Rattus norvegicus Pask (PAS domain containing serine/threonine kinase)

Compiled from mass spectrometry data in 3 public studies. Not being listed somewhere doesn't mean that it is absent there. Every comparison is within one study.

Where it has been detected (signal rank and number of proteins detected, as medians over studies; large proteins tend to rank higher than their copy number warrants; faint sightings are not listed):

- spermatocytes [no. 2000 of 4300 (1 study)]
- spermatids [no. 2100 of 4200 (1 study)]
- heart primordium [no. 3200 of 7200 (1 study)]
- testis [no. 3600 of 5600 (1 study)]
- primitive heart tube [no. 4800 of 7100 (1 study)]